# BPIFB2 – BPI fold-containing family B member 2 in Homo sapiens

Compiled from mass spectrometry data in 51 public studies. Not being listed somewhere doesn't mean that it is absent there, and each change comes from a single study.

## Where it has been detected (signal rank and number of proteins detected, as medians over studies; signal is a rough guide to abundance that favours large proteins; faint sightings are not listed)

- sputum  #39 of 960 (5 studies, 6 to 66)
- saliva  #57 of 520 (17 studies, middle half 43 to 86)
- saliva (microbial community with Homo sapiens)  #110 of 1100 (1 study)
- nasal secretions  #170 of 1400 (1 study)
- upper respiratory tract swabs (Homo sapiens with Severe acute respiratory syndrome coronavirus 2)  #180 of 1200 (1 study)
- bronchoalveolar lavage fluid  #260 of 1900 (4 studies, 160 to 350)
- amniotic fluid  #290 of 1800 (1 study)
- gingival crevicular fluid (Homo sapiens with microbial community)  #540 of 2500 (1 study)
- semen  #340 of 780 (1 study)
- bronchoalveolar lavage fluid (Homo sapiens with Severe acute respiratory syndrome coronavirus 2)  #340 of 720 (1 study)
- ovarian tumor  #1500 of 6400 (1 study)
- prostate cancer organoids  #2300 of 7100 (1 study)
- dental plaque (microbial community with Homo sapiens)  #1400 of 2500 (1 study)
- nasal mucosa  #2000 of 4000 (1 study)
- uterine fluid  #1700 of 2400 (1 study)
- HepG2 cells  #4300 of 7900 (8 studies, middle half 2400 to 5200)
- lung  #5500 of 8800 (1 study)
- head and neck squamous cell carcinoma tumor  #6000 of 9200 (1 study)

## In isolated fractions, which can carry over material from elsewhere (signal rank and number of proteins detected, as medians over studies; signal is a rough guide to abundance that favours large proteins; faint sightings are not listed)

- saliva, extracellular vesicles  #78 of 900 (2 studies, 70 to 85)
- bronchoalveolar lavage fluid, depleted of abundant proteins  #310 of 1700 (1 study)
- HepG2 cells, culture medium  #330 of 1100 (1 study)

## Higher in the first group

- albumin-depleted amniotic fluid from pregnant women | about 26 weeks vs about 20 weeks of gestation | 3.1-fold (n=7)
- albumin-depleted amniotic fluid from pregnant women | about 31-33 weeks vs about 20 weeks of gestation | 6.3-fold (n=7)
- albumin-depleted amniotic fluid from pregnant women | about 31-33 weeks vs about 26 weeks of gestation | 2-fold (n=7)
- extracellular vesicles isolated from human amniotic fluid | term vs second trimester gestation | 34-fold (n=6)
- saliva of adults with stage III grade C periodontitis | 6 months after non-surgical periodontal treatment vs before treatment | 2.4-fold (n=10)

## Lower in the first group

- human HepG2 hepatoma cells | diclofenac vs DMSO vehicle | 1.8-fold (n=3)
- human HepG2 cells | PRMT6 knockout vs none, both in JMJD5 knockout cells | 1.6-fold (n=3)